Title: Ig-like domain-containing protein (A0A3Q1LI44), Bos taurus

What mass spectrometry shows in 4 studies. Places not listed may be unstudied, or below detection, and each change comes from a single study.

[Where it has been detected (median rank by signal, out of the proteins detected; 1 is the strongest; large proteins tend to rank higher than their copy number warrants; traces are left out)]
  blood plasma [#23 of 260 (1 study)]
  milk [#260 of 400 (1 study)]
  cottage cheese (microbial community with Bos taurus) [#470 of 700 (1 study)]

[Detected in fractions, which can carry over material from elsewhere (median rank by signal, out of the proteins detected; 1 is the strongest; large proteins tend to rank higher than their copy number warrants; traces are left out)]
  uterine fluid, extracellular vesicles [#280 of 2100 (1 study)]
  ovarian medulla, decellularized extracellular matrix [#320 of 2200 (1 study)]
  endometrium, decellularized extracellular matrix [#320 of 1900 (1 study)]
  ovarian cortex, decellularized extracellular matrix [#520 of 1900 (1 study)]
  oviduct, decellularized extracellular matrix [#620 of 2500 (1 study)]

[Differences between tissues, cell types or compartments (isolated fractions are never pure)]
  endometrium vs oviduct [Bos taurus decellularized extracellular matrix]: 1.9-fold higher (n=10)